mprA, Transcriptional repressor MprA, Escherichia coli

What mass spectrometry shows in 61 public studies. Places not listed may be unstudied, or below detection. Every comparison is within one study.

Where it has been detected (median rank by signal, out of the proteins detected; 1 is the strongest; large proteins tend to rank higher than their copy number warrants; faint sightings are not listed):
  cultured cells (Escherichia coli with Escherichia virus T7): rank 500 of 2700 (1 study)
  cultured cells: rank 670 of 1900 (51 studies, middle half 510 to 860)
  cultured cells (Escherichia coli with Eggerthella lenta): rank 570 of 1300 (1 study)
  cultured cells (Escherichia coli with Piromyces finnis): rank 1000 of 1600 (1 study)
  cultured cells (Escherichia coli with Escherichia phage hildybeyeler): rank 1400 of 2400 (1 study)
  biofilm: rank 1600 of 2400 (1 study)
  SNU-C5 cells (Homo sapiens with Escherichia coli): rank 4600 of 9100 (1 study)

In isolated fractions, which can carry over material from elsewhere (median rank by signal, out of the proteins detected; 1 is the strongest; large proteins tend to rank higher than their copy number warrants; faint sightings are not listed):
  cultured cells, insoluble fraction: rank 560 of 2100 (1 study)
  cultured cells, soluble fraction: rank 560 of 2100 (1 study)

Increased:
  90 min outgrowth vs stationary phase (0 min) [Escherichia coli K-12 cells growing in LB]: 5.8× (n=2)
  early stationary phase vs exponential phase [OOPS interphase (protein-RNA adducts) from UV-cross-linked Escherichia coli K-12 DH5α cells grown in M9LB medium]: 1.5× (n=3)
  hfq deletion vs wild type [Escherichia coli K-12 MG1655 cells grown in Gutnick minimal medium and nitrogen-starved for 24 h]: 1.7× (n=3)
  glucose plus casamino acids vs glucose only, wild type [Escherichia coli BW25113 cells grown in M9 minimal medium]: 1.9× (n=3)
  glucose plus casamino acids vs glucose only, argR deletion [Escherichia coli BW25113 cells grown in M9 minimal medium]: 1.8× (n=3)
  glucose plus casamino acids vs glucose only, strain LY177 [Escherichia coli cells grown in M9 minimal medium]: 1.8× (n=3)
  EPEC-0 infection (2 h) vs uninfected [human SNU-C5 colorectal cancer cells]: 11× (n=2)
  EPEC-1 infection (2 h) vs uninfected [human SNU-C5 colorectal cancer cells]: 52× (n=2)
  EPEC-2 infection (2 h) vs uninfected [human SNU-C5 colorectal cancer cells]: 43× (n=2)
  EPEC-1 TirAA infection (2 h) vs uninfected [human SNU-C5 colorectal cancer cells]: 61× (n=2)

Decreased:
  L31 deletion vs wild type [Escherichia coli K-12 MG1655 cells]: 2.1× (n=3)
  dnaKJ deletion vs wild type [Escherichia coli MG1655 cells grown in LB]: 2.5× (n=2)
  dnaKJ and lon deletion vs wild type [Escherichia coli MG1655 cells grown in LB]: 2× (n=2)
  editing-deficient IleRS vs wild-type IleRS, both with clpB deletion and norvaline added [Escherichia coli K-12 cells]: 2× (n=4)
  norvaline added vs no addition, editing-deficient IleRS with clpB deletion [Escherichia coli K-12 cells]: 2.1× (n=4)
  periplasmic hGH production (Hbp signal peptide) vs empty vector [Escherichia coli W3110 Δrha cells carrying a rhamnose-inducible expression vector, grown in LB]: quantified only in empty vector (n=3)
  periplasmic hGH production (PhoA signal peptide) vs empty vector [Escherichia coli W3110 Δrha cells carrying a rhamnose-inducible expression vector, grown in LB]: quantified only in empty vector (n=3)
  rpoB H526Y mutant vs wild type [Escherichia coli MG1655 cultures grown to mid-log phase]: 1.6× (n=3)
  nitroxoline-resistant mutant M1 vs wild type [Escherichia coli ATCC 25922 grown to early stationary phase in Mueller-Hinton broth]: 3.8× (n=4)
  nitroxoline-resistant mutant M7 vs wild type [Escherichia coli ATCC 25922 grown to early stationary phase in Mueller-Hinton broth]: quantified only in wild type (n=4)
  nitroxoline-resistant mutant M10 vs wild type [Escherichia coli ATCC 25922 grown to early stationary phase in Mueller-Hinton broth]: quantified only in wild type (n=4)
  argR deletion vs wild type, both in glucose plus L-arginine [Escherichia coli BW25113 cells grown in M9 minimal medium]: quantified only in WT Arg (n=3)
  Resc4 expression vs natural metC expression [soluble fraction of E. coli delta metC cells grown in minimal medium to stationary phase]: 2× (n=3)

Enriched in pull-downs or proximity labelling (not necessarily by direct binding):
  probe A-PM-P2 50 µM vs DMSO [probe-labelled Escherichia coli K-12 cells, avidin pull-down]: 10× (n=4)
  phosphohistidine analog probe pull-down vs methyl control probe pull-down [photoaffinity probe streptavidin pull-downs from Escherichia coli K-12 lysate]: 5.4× (n=3)
  DXPS-ABP 1 adduct pull-down vs biotin control [pull-downs from Escherichia coli MG1655 lysate with immobilized DXPS-ABP 1 adducts]: 2.7× (n=3, technical repeats)

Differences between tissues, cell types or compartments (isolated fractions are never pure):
  outer membrane vesicles vs parent whole bacteria [Escherichia coli cultured cells]: 35× higher (n=3)